## Glutamyl-tRNA(Gln) amidotransferase subunit C, mitochondrial (GATC), Equus caballus

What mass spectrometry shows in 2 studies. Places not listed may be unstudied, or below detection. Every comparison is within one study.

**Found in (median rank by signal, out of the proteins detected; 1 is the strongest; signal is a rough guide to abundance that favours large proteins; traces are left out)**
* left ventricle | rank 1300 of 2700 (1 study)
* left atrium | rank 1500 of 2800 (2 studies, 1300 to 1600)
* right atrium | rank 1600 of 3000 (1 study)